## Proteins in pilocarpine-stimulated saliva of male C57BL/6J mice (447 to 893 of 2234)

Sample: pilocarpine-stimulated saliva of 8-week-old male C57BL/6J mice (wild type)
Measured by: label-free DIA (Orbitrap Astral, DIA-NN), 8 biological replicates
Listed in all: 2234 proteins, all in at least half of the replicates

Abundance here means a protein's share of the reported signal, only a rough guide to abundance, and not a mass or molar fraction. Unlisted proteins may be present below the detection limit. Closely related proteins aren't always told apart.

| Rank | Gene | Protein | Abundance (ppm) |
| --- | --- | --- | --- |
| 447 | Psma3 | Proteasome subunit alpha type-3 | 36 |
| 448 | Vat1 | Synaptic vesicle membrane protein VAT-1 homolog | 36 |
| 449 | Ddt | D-dopachrome decarboxylase | 36 |
| 450 | Psmd8 | 26S proteasome non-ATPase regulatory subunit 8 | 36 |
| 451 | Cfi | Complement factor I | 36 |
| 452 | Rab17 | Ras-related protein Rab-17 | 35 |
| 453 | Nrdc | Nardilysin | 35 |
| 454 | Lyg1 | Lysozyme g-like protein 1 | 35 |
| 455 | Psmb7 | Proteasome subunit beta type-7 | 35 |
| 456 | F2 | Prothrombin | 35 |
| 457 | Orm1 | Alpha-1-acid glycoprotein 1 | 35 |
| 458 | Agr2 | Anterior gradient protein 2 homolog | 35 |
| 459 | Ganab | Neutral alpha-glucosidase AB | 35 |
| 460 | Set | Protein SET | 34 |
| 461 | Pgam1 | Phosphoglycerate mutase 1 | 34 |
| 462 | Folr1 | Folate receptor alpha | 34 |
| 463 | Tmprss11a | Transmembrane protease serine 11A | 34 |
| 464 | Psmb4 | Proteasome subunit beta type-4 | 34 |
| 465 | Actr3 | Actin-related protein 3 | 34 |
| 466 | Tpm4 | Tropomyosin alpha-4 chain | 34 |
| 467 | Inhca | Inhibitor of carbonic anhydrase | 34 |
| 468 | Arpc3 | Actin-related protein 2/3 complex subunit 3 | 34 |
| 469 | Serpina3n | Serine protease inhibitor A3N | 34 |
| 470 | Snap23 | Synaptosomal-associated protein 23 | 34 |
| 471 | Nucb2 | Nucleobindin-2 | 34 |
| 472 | Pdia6 | Protein disulfide-isomerase A6 | 33 |
| 473 | Dsg1b | Desmoglein-1-beta | 33 |
| 474 | Dnpep | Aspartyl aminopeptidase | 33 |
| 475 | Itih4 | Inter alpha-trypsin inhibitor, heavy chain 4 | 33 |
| 476 | Cs | Citrate synthase, mitochondrial | 33 |
| 477 | Rps9 | Small ribosomal subunit protein uS4 | 33 |
| 478 | Rnpep | Aminopeptidase B | 33 |
| 479 | Prkar2a | cAMP-dependent protein kinase type II-alpha regulatory subunit | 33 |
| 480 | Dpp3 | Dipeptidyl peptidase 3 | 33 |
| 481 | Chad | Chondroadherin | 33 |
| 482 | H1-4 | Histone H1.4 | 33 |
| 483 | Ces1d | Carboxylesterase 1D | 32 |
| 484 | Gda | Guanine deaminase | 32 |
| 485 | Creg1 | Protein CREG1 | 32 |
| 486 | Itgam | Integrin alpha-M | 32 |
| 487 | Got1 | Aspartate aminotransferase, cytoplasmic | 32 |
| 488 | Akr1e2 | 1,5-anhydro-D-fructose reductase | 32 |
| 489 | Fam3d | Protein FAM3D | 32 |
| 490 | Krt77 | Keratin, type II cytoskeletal 1b | 32 |
| 491 | Rac2 | Ras-related C3 botulinum toxin substrate 2 | 31 |
| 492 | Abcb6 | ATP-binding cassette sub-family B member 6 | 31 |
| 493 | Serpinb5 | Serpin B5 | 31 |
| 494 | Cbr2 | Carbonyl reductase [NADPH] 2 | 31 |
| 495 | Rph3al | Rab effector Noc2 | 31 |
| 496 | Hmgb2 | High mobility group protein B2 | 30 |
| 497 | Map3k3 | Mitogen-activated protein kinase kinase kinase 3 | 30 |
| 498 | Rnase1 | Ribonuclease pancreatic | 30 |
| 499 | Lipf | Gastric triacylglycerol lipase | 30 |
| 500 | Pnp | Purine nucleoside phosphorylase | 30 |
| 501 | Hrg | Histidine-rich glycoprotein | 30 |
| 502 | Stard10 | START domain-containing protein 10 | 30 |
| 503 | Serpinb10 | Serpin B10 | 30 |
| 504 | Ambp | Protein AMBP | 30 |
| 505 | Vdac1 | Non-selective voltage-gated ion channel VDAC1 | 30 |
| 506 | Atox1 | Copper transport protein ATOX1 | 30 |
| 507 | Plec | Plectin | 30 |
| 508 | Clic1 | Chloride intracellular channel protein 1 | 29 |
| 509 | Serpinf2 | Alpha-2-antiplasmin | 29 |
| 510 | Acp3 | Prostatic acid phosphatase | 29 |
| 511 | Psmb6 | Proteasome subunit beta type-6 | 29 |
| 512 | Pdcd6ip | Programmed cell death 6-interacting protein | 29 |
| 513 | Klk8 | Kallikrein-8 | 29 |
| 514 | Capzb | F-actin-capping protein subunit beta | 29 |
| 515 | Hspa1b | Heat shock 70 kDa protein 1B | 29 |
| 516 | Ctsg | Cathepsin G | 29 |
| 517 | H2az1/H2az2 | Histone H2A.Z | 29 |
| 518 | Rpl6 | Large ribosomal subunit protein eL6 | 28 |
| 519 | Fkbp15 | FK506-binding protein 15 | 28 |
| 520 | Rab3d | Ras-related protein Rab-3D | 28 |
| 521 | C8a | Complement component C8 alpha chain | 28 |
| 522 | Prss27 | Serine protease 27 | 28 |
| 523 | Actn1 | Alpha-actinin-1 | 28 |
| 524 | Psmb5 | Proteasome subunit beta type-5 | 28 |
| 525 | Iqgap1 | Ras GTPase-activating-like protein IQGAP1 | 28 |
| 526 | Gdi1 | Rab GDP dissociation inhibitor alpha | 28 |
| 527 | Atp5f1b | ATP synthase F(1) complex catalytic subunit beta, mitochondrial | 28 |
| 528 | Ranbp9 | Ran-binding protein 9 | 27 |
| 529 | Mmp8 | Neutrophil collagenase | 27 |
| 530 | Aqp5 | Aquaporin-5 | 27 |
| 531 | Psca | Prostate stem cell antigen | 27 |
| 532 | Capza2 | F-actin-capping protein subunit alpha-2 | 27 |
| 533 | Psma5 | Proteasome subunit alpha type-5 | 27 |
| 534 | Aldh1a1 | Aldehyde dehydrogenase 1A1 | 27 |
| 535 | Eif6 | Eukaryotic translation initiation factor 6 | 27 |
| 536 | Uba1 | Ubiquitin-like modifier-activating enzyme 1 | 27 |
| 537 | Ca2 | Carbonic anhydrase 2 | 27 |
| 538 | Twf1 | Twinfilin-1 | 27 |
| 539 | Rpl22 | Large ribosomal subunit protein eL22 | 27 |
| 540 | Anxa8 | Annexin A8 | 27 |
| 541 | Rpl14 | Large ribosomal subunit protein eL14 | 27 |
| 542 | Nutf2 | Nuclear transport factor 2 | 26 |
| 543 | Krt73 | Keratin, type II cytoskeletal 73 | 26 |
| 544 | Hmgn2 | Non-histone chromosomal protein HMG-17 | 26 |
| 545 | Gnaq | Guanine nucleotide-binding protein G(q) subunit alpha | 26 |
| 546 | Nqo1 | NAD(P)H dehydrogenase [quinone] 1 | 26 |
| 547 | Gss | Glutathione synthetase | 26 |
| 548 | Fkbp2 | Peptidyl-prolyl cis-trans isomerase FKBP2 | 26 |
| 549 | Rpl10a | Large ribosomal subunit protein uL1 | 26 |
| 550 | Abhd14b | Putative protein-lysine deacylase ABHD14B | 26 |
| 551 | Lgals3bp | Galectin-3-binding protein | 26 |
| 552 | Cfh | Complement factor H | 26 |
| 553 | Ctsh | Pro-cathepsin H | 26 |
| 554 | Tpp1 | Tripeptidyl-peptidase 1 | 26 |
| 555 | Fh | Fumarate hydratase, mitochondrial | 26 |
| 556 | Trap1 | Heat shock protein 75 kDa, mitochondrial | 25 |
| 557 | Alox15 | Polyunsaturated fatty acid lipoxygenase ALOX15 | 25 |
| 558 | Lypd3 | Ly6/PLAUR domain-containing protein 3 | 25 |
| 559 | Actr2 | Actin-related protein 2 | 25 |
| 560 | Bmp1 | Bone morphogenetic protein 1 | 25 |
| 561 | Psmb3 | Proteasome subunit beta type-3 | 25 |
| 562 | Cltc | Clathrin heavy chain 1 | 25 |
| 563 | Rps15a | Small ribosomal subunit protein uS8 | 25 |
| 564 | Pcbp1 | Poly(rC)-binding protein 1 | 25 |
| 565 | Il1rap | Interleukin-1 receptor accessory protein | 25 |
| 566 | Pld3 | 5'-3' exonuclease PLD3 | 25 |
| 567 | Ccs | Copper chaperone for superoxide dismutase | 25 |
| 568 | Glul | Glutamine synthetase | 25 |
| 569 | Pdxk | Pyridoxal kinase | 25 |
| 570 | Anxa3 | Annexin A3 | 24 |
| 571 | Cndp2 | Cytosolic non-specific dipeptidase | 24 |
| 572 | Cyp2f2 | Cytochrome P450 2F2 | 24 |
| 573 | Psmb2 | Proteasome subunit beta type-2 | 24 |
| 574 | Naga | Alpha-N-acetylgalactosaminidase | 24 |
| 575 | Sri | Sorcin | 24 |
| 576 | Gprc5c | G-protein coupled receptor family C group 5 member C | 24 |
| 577 | Psme1 | Proteasome activator complex subunit 1 | 24 |
| 578 | Cadps2 | Calcium-dependent secretion activator 2 | 24 |
| 579 | Rps7 | Small ribosomal subunit protein eS7 | 24 |
| 580 | Anxa4 | Annexin A4 | 24 |
| 581 | Chit1 | Chitotriosidase-1 | 24 |
| 582 | Rps8 | Small ribosomal subunit protein eS8 | 24 |
| 583 | Uchl3 | Ubiquitin carboxyl-terminal hydrolase isozyme L3 | 24 |
| 584 | Rps11 | Small ribosomal subunit protein uS17 | 24 |
| 585 | Galm | Galactose mutarotase | 24 |
| 586 | Them5 | Acyl-coenzyme A thioesterase THEM5 | 24 |
| 587 | Prss8 | Prostasin | 24 |
| 588 | Ehd4 | EH domain-containing protein 4 | 24 |
| 589 | Ist1 | IST1 homolog | 24 |
| 590 | Gstm2 | Glutathione S-transferase Mu 2 | 24 |
| 591 | Tpt1 | Translationally-controlled tumor protein | 24 |
| 592 | Rab14 | Ras-related protein Rab-14 | 24 |
| 593 | Enpp3 | Ectonucleotide pyrophosphatase/phosphodiesterase family member 3 | 24 |
| 594 | Serpina9 | Serpin A9 | 24 |
| 595 | Pgm1 | Phosphoglucomutase-1 | 24 |
| 596 | Dnajb11 | DnaJ homolog subfamily B member 11 | 24 |
| 597 | Cpd | Carboxypeptidase D | 24 |
| 598 | Ttc38 | Tetratricopeptide repeat protein 38 | 23 |
| 599 | Acp5 | Tartrate-resistant acid phosphatase type 5 | 23 |
| 600 | Cdh1 | Cadherin-1 | 23 |
| 601 | Rab25 | Ras-related protein Rab-25 | 23 |
| 602 | Gmppb | Mannose-1-phosphate guanylyltransferase catalytic subunit beta | 23 |
| 603 | Egfr | Epidermal growth factor receptor | 23 |
| 604 | Ctsc | Dipeptidyl peptidase 1 | 23 |
| 605 | Rad23b | UV excision repair protein RAD23 homolog B | 23 |
| 606 | Anxa6 | Annexin A6 | 23 |
| 607 | Msln | Mesothelin | 23 |
| 608 | Sod2 | Superoxide dismutase [Mn], mitochondrial | 23 |
| 609 | Stx3 | Syntaxin-3 | 23 |
| 610 | Hint1 | Adenosine 5'-monophosphoramidase HINT1 | 23 |
| 611 | Rpl7 | Large ribosomal subunit protein uL30 | 23 |
| 612 | Dynll1 | Dynein light chain 1, cytoplasmic | 23 |
| 613 | Cars1 | Cysteine--tRNA ligase, cytoplasmic | 23 |
| 614 | Capn2 | Calpain-2 catalytic subunit | 23 |
| 615 | Ighg2b | Immunoglobulin heavy constant gamma 2B | 23 |
| 616 | Dync1h1 | Cytoplasmic dynein 1 heavy chain 1 | 23 |
| 617 | Xpnpep1 | Xaa-Pro aminopeptidase 1 | 22 |
| 618 | Arsb | Arylsulfatase B | 22 |
| 619 | Cystm1 | Cysteine-rich and transmembrane domain-containing protein 1 | 22 |
| 620 | Itih2 | Inter-alpha-trypsin inhibitor heavy chain H2 | 22 |
| 621 | Sdcbp | Syntenin-1 | 22 |
| 622 | Ssr1 | Translocon-associated protein subunit alpha | 22 |
| 623 | Lman2 | Vesicular integral-membrane protein VIP36 | 22 |
| 624 | Cracr2a | EF-hand calcium-binding domain-containing protein 4B | 22 |
| 625 | Bpifb6 | BPI fold-containing family B member 6 | 22 |
| 626 | Furin | Furin | 22 |
| 627 | Txnrd1 | Thioredoxin reductase 1, cytoplasmic | 22 |
| 628 | Pitpna | Phosphatidylinositol transfer protein alpha isoform | 22 |
| 629 | Afm | Afamin | 22 |
| 630 | Ctsa | Lysosomal protective protein | 22 |
| 631 | Atp6v1a | V-type proton ATPase catalytic subunit A | 22 |
| 632 | Arpc1b | Actin-related protein 2/3 complex subunit 1B | 22 |
| 633 | Lrch3 | DISP complex protein LRCH3 | 22 |
| 634 | Ighm | Immunoglobulin heavy constant mu | 21 |
| 635 | Park7 | Parkinson disease protein 7 homolog | 21 |
| 636 | Lap3 | Cytosol aminopeptidase | 21 |
| 637 | Ptprf | Receptor-type tyrosine-protein phosphatase F | 21 |
| 638 | Pgp | Glycerol-3-phosphate phosphatase | 21 |
| 639 | Idi2 | Isopentenyl-diphosphate delta-isomerase 2 | 21 |
| 640 | Ncl | Nucleolin | 21 |
| 641 | Tpd52 | Tumor protein D52 | 21 |
| 642 | Psmd7 | 26S proteasome non-ATPase regulatory subunit 7 | 21 |
| 643 | Pabpc1 | Polyadenylate-binding protein 1 | 21 |
| 644 | Dcxr | L-xylulose reductase | 21 |
| 645 | Pdcd10 | Programmed cell death protein 10 | 21 |
| 646 | Atp1a1 | Sodium/potassium-transporting ATPase subunit alpha-1 | 21 |
| 647 | Rad50 | DNA repair protein RAD50 | 21 |
| 648 | Atp6v1b2 | V-type proton ATPase subunit B, brain isoform | 20 |
| 649 | Eif5a | Eukaryotic translation initiation factor 5A-1 | 20 |
| 650 | Adpgk | ADP-dependent glucokinase | 20 |
| 651 | Serping1 | Plasma protease C1 inhibitor | 20 |
| 652 | Dsg3 | Desmoglein-3 | 20 |
| 653 | P03987 | Ig gamma-3 chain C region | 20 |
| 654 | Nqo2 | Ribosyldihydronicotinamide dehydrogenase [quinone] | 20 |
| 655 | Crot | Peroxisomal carnitine O-octanoyltransferase | 20 |
| 656 | Slc25a3 | Solute carrier family 25 member 3 | 20 |
| 657 | Dnaja2 | DnaJ homolog subfamily A member 2 | 20 |
| 658 | Tubb4b | Tubulin beta-4B chain | 20 |
| 659 | Mydgf | Myeloid-derived growth factor | 20 |
| 660 | Ppif | Peptidyl-prolyl cis-trans isomerase F, mitochondrial | 20 |
| 661 | Lifr | Leukemia inhibitory factor receptor | 20 |
| 662 | Cybb | NADPH oxidase 2 | 20 |
| 663 | Lama5 | Laminin subunit alpha-5 | 20 |
| 664 | Ppa1 | Inorganic pyrophosphatase | 20 |
| 665 | Prkaca | cAMP-dependent protein kinase catalytic subunit alpha | 20 |
| 666 | Gstp1 | Glutathione S-transferase P 1 | 20 |
| 667 | Tex15 | Testis-expressed protein 15 | 20 |
| 668 | Hnrnpk | Heterogeneous nuclear ribonucleoprotein K | 20 |
| 669 | Eml2 | Echinoderm microtubule-associated protein-like 2 | 20 |
| 670 | Rps25 | Small ribosomal subunit protein eS25 | 19 |
| 671 | Cmpk1 | UMP-CMP kinase | 19 |
| 672 | Lrig1 | Leucine-rich repeats and immunoglobulin-like domains protein 1 | 19 |
| 673 | Bag2 | BAG family molecular chaperone regulator 2 | 19 |
| 674 | Vdac2 | Non-selective voltage-gated ion channel VDAC2 | 19 |
| 675 | Rab27b | Ras-related protein Rab-27B | 19 |
| 676 | Ube2v1 | Ubiquitin-conjugating enzyme E2 variant 1 | 19 |
| 677 | Cyba | Cytochrome b-245 light chain | 19 |
| 678 | Dpysl2 | Dihydropyrimidinase-related protein 2 | 19 |
| 679 | Lamp1 | Lysosome-associated membrane glycoprotein 1 | 19 |
| 680 | Pir | Pirin | 19 |
| 681 | Hspe1 | 10 kDa heat shock protein, mitochondrial | 19 |
| 682 | Lamb2 | Laminin subunit beta-2 | 19 |
| 683 | C5 | Complement C5 | 19 |
| 684 | Pepd | Xaa-Pro dipeptidase | 19 |
| 685 | Glod4 | Glyoxalase domain-containing protein 4 | 19 |
| 686 | Mfge8 | Lactadherin | 18 |
| 687 | Pon1 | Serum paraoxonase/arylesterase 1 | 18 |
| 688 | Apoe | Apolipoprotein E | 18 |
| 689 | Siae | Sialate O-acetylesterase | 18 |
| 690 | Anxa11 | Annexin A11 | 18 |
| 691 | Erp44 | Endoplasmic reticulum resident protein 44 | 18 |
| 692 | Tmem43 | Transmembrane protein 43 | 18 |
| 693 | Vdac3 | Non-selective voltage-gated ion channel VDAC3 | 18 |
| 694 | Plbd2 | Putative phospholipase B-like 2 | 18 |
| 695 | Krt12 | Keratin, type I cytoskeletal 12 | 18 |
| 696 | Ctsz | Cathepsin Z | 18 |
| 697 | Prom1 | Prominin-1 | 18 |
| 698 | Hnrnpa2b1 | Heterogeneous nuclear ribonucleoproteins A2/B1 | 18 |
| 699 | Slc25a4 | ADP/ATP translocase 1 | 18 |
| 700 | Pafah1b1 | Platelet-activating factor acetylhydrolase IB subunit beta | 18 |
| 701 | Akr1b1 | Aldo-keto reductase family 1 member B1 | 18 |
| 702 | H1-5 | Histone H1.5 | 18 |
| 703 | Mvp | Major vault protein | 18 |
| 704 | P01864 | Ig gamma-2A chain C region secreted form | 18 |
| 705 | Pdia4 | Protein disulfide-isomerase A4 | 18 |
| 706 | Pcolce | Procollagen C-endopeptidase enhancer 1 | 18 |
| 707 | Rnh1 | Ribonuclease inhibitor | 18 |
| 708 | Rpn2 | Dolichyl-diphosphooligosaccharide--protein glycosyltransferase subunit 2 | 18 |
| 709 | Ptges3 | Prostaglandin E synthase 3 | 18 |
| 710 | Hspa4 | Heat shock 70 kDa protein 4 | 18 |
| 711 | Smpdl3b | Acid sphingomyelinase-like phosphodiesterase 3b | 18 |
| 712 | Cd59a | CD59A glycoprotein | 18 |
| 713 | C4b | Complement C4-B | 17 |
| 714 | Vps26a | Vacuolar protein sorting-associated protein 26A | 17 |
| 715 | Ahcy | Adenosylhomocysteinase | 17 |
| 716 | Rps2 | Small ribosomal subunit protein uS5 | 17 |
| 717 | Spint1 | Kunitz-type protease inhibitor 1 | 17 |
| 718 | Capns1 | Calpain small subunit 1 | 17 |
| 719 | Gnb1 | Guanine nucleotide-binding protein G(I)/G(S)/G(T) subunit beta-1 | 17 |
| 720 | Npm1 | Nucleophosmin | 17 |
| 721 | Calu | Calumenin | 17 |
| 722 | C8b | Complement component C8 beta chain | 17 |
| 723 | Mtco2 | Cytochrome c oxidase subunit 2 | 17 |
| 724 | Cfd | Complement factor D | 17 |
| 725 | Naxe | NAD(P)H-hydrate epimerase | 17 |
| 726 | Prep | Prolyl endopeptidase | 17 |
| 727 | Il36b | Interleukin-36 beta | 17 |
| 728 | Krt7 | Keratin, type II cytoskeletal 7 | 17 |
| 729 | Gpx3 | Glutathione peroxidase 3 | 17 |
| 730 | Eef1b | Elongation factor 1-beta | 17 |
| 731 | Cdo1 | Cysteine dioxygenase type 1 | 17 |
| 732 | Msra | Mitochondrial peptide methionine sulfoxide reductase | 17 |
| 733 | Plcd1 | 1-phosphatidylinositol 4,5-bisphosphate phosphodiesterase delta-1 | 17 |
| 734 | Gars1 | Glycine--tRNA ligase | 17 |
| 735 | Ptbp1 | Polypyrimidine tract-binding protein 1 | 17 |
| 736 | Ywhab | 14-3-3 protein beta/alpha | 17 |
| 737 | Pycard | Apoptosis-associated speck-like protein containing a CARD | 17 |
| 738 | Cct3 | T-complex protein 1 subunit gamma | 17 |
| 739 | Gnas | Guanine nucleotide-binding protein G(s) subunit alpha isoforms short | 17 |
| 740 | Ap1b1 | AP-1 complex subunit beta-1 | 17 |
| 741 | Snrpd1 | Small nuclear ribonucleoprotein Sm D1 | 16 |
| 742 | Metap2 | Methionine aminopeptidase 2 | 16 |
| 743 | Snrpd2 | Small nuclear ribonucleoprotein Sm D2 | 16 |
| 744 | Eef1d | Elongation factor 1-delta | 16 |
| 745 | Dmkn | Dermokine | 16 |
| 746 | Erap1 | Endoplasmic reticulum aminopeptidase 1 | 16 |
| 747 | Psmd2 | 26S proteasome non-ATPase regulatory subunit 2 | 16 |
| 748 | Krt33b | Keratin, type I cuticular Ha3-II | 16 |
| 749 | Hip1r | Huntingtin-interacting protein 1-related protein | 16 |
| 750 | Cox6c | Cytochrome c oxidase subunit 6C | 16 |
| 751 | Cib1 | Calcium and integrin-binding protein 1 | 16 |
| 752 | Rpl5 | Large ribosomal subunit protein uL18 | 16 |
| 753 | Septin7 | Septin-7 | 16 |
| 754 | Snx2 | Sorting nexin-2 | 16 |
| 755 | Septin8 | Septin-8 | 16 |
| 756 | Tmem109 | Voltage-gated monoatomic cation channel TMEM109 | 16 |
| 757 | Padi1 | Protein-arginine deiminase type-1 | 16 |
| 758 | Stfa1 | Stefin-1 | 16 |
| 759 | Alad | Delta-aminolevulinic acid dehydratase | 16 |
| 760 | Gba1 | Lysosomal acid glucosylceramidase | 16 |
| 761 | Lsp1 | Lymphocyte-specific protein 1 | 16 |
| 762 | Hars1 | Histidine--tRNA ligase, cytoplasmic | 16 |
| 763 | Ptma | Prothymosin alpha | 16 |
| 764 | Strap | Serine-threonine kinase receptor-associated protein | 16 |
| 765 | Unc13b | Protein unc-13 homolog B | 16 |
| 766 | Ppp2ca | Serine/threonine-protein phosphatase 2A catalytic subunit alpha isoform | 16 |
| 767 | Grhpr | Glyoxylate reductase/hydroxypyruvate reductase | 15 |
| 768 | Nt5e | 5'-nucleotidase | 15 |
| 769 | Blvrb | Flavin reductase (NADPH) | 15 |
| 770 | Vasp | Vasodilator-stimulated phosphoprotein | 15 |
| 771 | Tmed9 | Transmembrane emp24 domain-containing protein 9 | 15 |
| 772 | Macroh2a1 | Core histone macro-H2A.1 | 15 |
| 773 | P01878 | Ig alpha chain C region | 15 |
| 774 | Psmd6 | 26S proteasome non-ATPase regulatory subunit 6 | 15 |
| 775 | Hk1 | Hexokinase-1 | 15 |
| 776 | Tlcd3a | TLC domain-containing protein 3A | 15 |
| 777 | Spint2 | Kunitz-type protease inhibitor 2 | 15 |
| 778 | Gnai3 | Guanine nucleotide-binding protein G(i) subunit alpha-3 | 15 |
| 779 | Ugp2 | UTP--glucose-1-phosphate uridylyltransferase | 15 |
| 780 | Krt31 | Keratin, type I cuticular Ha1 | 15 |
| 781 | Idi1 | Isopentenyl-diphosphate Delta-isomerase 1 | 15 |
| 782 | Tmed10 | Transmembrane emp24 domain-containing protein 10 | 15 |
| 783 | Tars1 | Threonine--tRNA ligase 1, cytoplasmic | 15 |
| 784 | Gatd1 | Glutamine amidotransferase-like class 1 domain-containing protein 1 | 15 |
| 785 | Hpcal1 | Hippocalcin-like protein 1 | 15 |
| 786 | Ssrp1 | FACT complex subunit SSRP1 | 15 |
| 787 | Hyou1 | Hypoxia up-regulated protein 1 | 15 |
| 788 | Rpl18 | Large ribosomal subunit protein eL18 | 15 |
| 789 | Rbp2 | Retinol-binding protein 2 | 15 |
| 790 | Lgalsl | Galectin-related protein | 15 |
| 791 | Rpl11 | Large ribosomal subunit protein uL5 | 15 |
| 792 | Rab3a | Ras-related protein Rab-3A | 15 |
| 793 | Cdk13 | Cyclin-dependent kinase 13 | 15 |
| 794 | Nedd8 | Ubiquitin-like protein NEDD8 | 15 |
| 795 | Ewsr1 | RNA-binding protein EWS | 15 |
| 796 | Lamc2 | Laminin subunit gamma-2 | 15 |
| 797 | Prtn3 | Myeloblastin | 15 |
| 798 | Rdx | Radixin | 15 |
| 799 | Psmc5 | 26S proteasome regulatory subunit 8 | 15 |
| 800 | Cd9 | CD9 antigen | 15 |
| 801 | Sar1b | Small COPII coat GTPase SAR1B | 14 |
| 802 | Acly | ATP-citrate synthase | 14 |
| 803 | Eps8l2 | Epidermal growth factor receptor kinase substrate 8-like protein 2 | 14 |
| 804 | Tjp2 | Tight junction protein 2 | 14 |
| 805 | Hnrnpu | Heterogeneous nuclear ribonucleoprotein U | 14 |
| 806 | Gphn | Gephyrin | 14 |
| 807 | Rpl26 | Large ribosomal subunit protein uL24 | 14 |
| 808 | Uggt1 | UDP-glucose:glycoprotein glucosyltransferase 1 | 14 |
| 809 | Scel | Sciellin | 14 |
| 810 | Aloxe3 | Hydroperoxide isomerase ALOXE3 | 14 |
| 811 | Rpn1 | Dolichyl-diphosphooligosaccharide--protein glycosyltransferase subunit 1 | 14 |
| 812 | Rbp4 | Retinol-binding protein 4 | 14 |
| 813 | Serpind1 | Heparin cofactor 2 | 14 |
| 814 | Dars1 | Aspartate--tRNA ligase, cytoplasmic | 14 |
| 815 | Nhlrc3 | NHL repeat-containing protein 3 | 14 |
| 816 | Dld | Dihydrolipoyl dehydrogenase, mitochondrial | 14 |
| 817 | Rab21 | Ras-related protein Rab-21 | 14 |
| 818 | Rps13 | Small ribosomal subunit protein uS15 | 14 |
| 819 | Cd63 | CD63 antigen | 14 |
| 820 | F13a1 | Coagulation factor XIII A chain | 14 |
| 821 | Lasp1 | LIM and SH3 domain protein 1 | 14 |
| 822 | Fasn | Fatty acid synthase | 14 |
| 823 | Ifi30 | Gamma-interferon-inducible lysosomal thiol reductase | 14 |
| 824 | Serpina6 | Corticosteroid-binding globulin | 14 |
| 825 | Uqcrc1 | Cytochrome b-c1 complex subunit 1, mitochondrial | 14 |
| 826 | Ifnar2 | Interferon alpha/beta receptor 2 | 14 |
| 827 | Gpd1l | Glycerol-3-phosphate dehydrogenase 1-like protein | 14 |
| 828 | Isg15 | Ubiquitin-like protein ISG15 | 14 |
| 829 | Rpl30 | Large ribosomal subunit protein eL30 | 14 |
| 830 | Atic | Bifunctional purine biosynthesis protein ATIC | 14 |
| 831 | Galns | N-acetylgalactosamine-6-sulfatase | 14 |
| 832 | Cyc1 | Cytochrome c1, heme protein, mitochondrial | 14 |
| 833 | Rps14 | Small ribosomal subunit protein uS11 | 14 |
| 834 | Asah2 | Neutral ceramidase | 14 |
| 835 | Rps16 | Small ribosomal subunit protein uS9 | 14 |
| 836 | Jchain | Immunoglobulin J chain | 14 |
| 837 | Uso1 | General vesicular transport factor p115 | 14 |
| 838 | Tgfb2 | Transforming growth factor beta-2 proprotein | 14 |
| 839 | Psmd13 | 26S proteasome non-ATPase regulatory subunit 13 | 14 |
| 840 | Mocos | Molybdenum cofactor sulfurase | 14 |
| 841 | Pgm2 | Phosphopentomutase | 13 |
| 842 | Flnb | Filamin-B | 13 |
| 843 | Arf4 | ADP-ribosylation factor 4 | 13 |
| 844 | Cd109 | CD109 antigen | 13 |
| 845 | Rpl15 | Large ribosomal subunit protein eL15 | 13 |
| 846 | Vars1 | Valine--tRNA ligase | 13 |
| 847 | Aldh3b1 | Aldehyde dehydrogenase family 3 member B1 | 13 |
| 848 | Rps3a | Small ribosomal subunit protein eS1 | 13 |
| 849 | Cd44 | CD44 antigen | 13 |
| 850 | Dlst | Dihydrolipoyllysine-residue succinyltransferase component of 2-oxoglutarate dehydrogenase complex, mitochondrial | 13 |
| 851 | Selenop | Selenoprotein P | 13 |
| 852 | Mylk | Myosin light chain kinase, smooth muscle | 13 |
| 853 | Coro1c | Coronin-1C | 13 |
| 854 | Tpx2 | Targeting protein for Xklp2 | 13 |
| 855 | Snrpd3 | Small nuclear ribonucleoprotein Sm D3 | 13 |
| 856 | Tspan8 | Tetraspanin-8 | 13 |
| 857 | Eif2s1 | Eukaryotic translation initiation factor 2 subunit 1 | 13 |
| 858 | Asah1 | Acid ceramidase | 13 |
| 859 | Rps6 | Small ribosomal subunit protein eS6 | 13 |
| 860 | Cd36 | Platelet glycoprotein 4 | 13 |
| 861 | Etf1 | Eukaryotic peptide chain release factor subunit 1 | 13 |
| 862 | Timp2 | Metalloproteinase inhibitor 2 | 13 |
| 863 | Pmm2 | Phosphomannomutase 2 | 13 |
| 864 | Gltp | Glycolipid transfer protein | 13 |
| 865 | Rnaset2a/Rnaset2b | Ribonuclease T2-A | 13 |
| 866 | Ephx1 | Epoxide hydrolase 1 | 13 |
| 867 | Il36a | Interleukin-36 alpha | 13 |
| 868 | Rpsa | Small ribosomal subunit protein uS2 | 13 |
| 869 | Ca13 | Carbonic anhydrase 13 | 13 |
| 870 | Tst | Thiosulfate sulfurtransferase | 13 |
| 871 | Aco1 | Cytoplasmic aconitate hydratase | 13 |
| 872 | Ptgds | Prostaglandin-H2 D-isomerase | 13 |
| 873 | Sprr2d | Small proline-rich protein 2D | 13 |
| 874 | Prom2 | Prominin-2 | 13 |
| 875 | Ppp2r2a | Serine/threonine-protein phosphatase 2A 55 kDa regulatory subunit B alpha isoform | 13 |
| 876 | Plat | Tissue-type plasminogen activator | 13 |
| 877 | Rpl12 | Large ribosomal subunit protein uL11 | 13 |
| 878 | Arl8b | ADP-ribosylation factor-like protein 8B | 13 |
| 879 | Cul4b | Cullin-4B | 13 |
| 880 | Cyfip1 | Cytoplasmic FMR1-interacting protein 1 | 13 |
| 881 | Csad | Cysteine sulfinic acid decarboxylase | 13 |
| 882 | Napa | Alpha-soluble NSF attachment protein | 13 |
| 883 | Gdpd1 | Lysophospholipase D GDPD1 | 13 |
| 884 | Aplp2 | Amyloid beta precursor like protein 2 | 13 |
| 885 | Zg16 | Zymogen granule membrane protein 16 | 13 |
| 886 | Stxbp1 | Syntaxin-binding protein 1 | 12 |
| 887 | Ehd1 | EH domain-containing protein 1 | 12 |
| 888 | Akap7 | A-kinase anchor protein 7 isoform alpha | 12 |
| 889 | Slc3a2 | Amino acid transporter heavy chain SLC3A2 | 12 |
| 890 | Rplp0 | Large ribosomal subunit protein uL10 | 12 |
| 891 | Ufc1 | Ubiquitin-fold modifier-conjugating enzyme 1 | 12 |
| 892 | Tcaf2 | TRPM8 channel-associated factor 2 | 12 |
| 893 | Rab5c | Ras-related protein Rab-5C | 12 |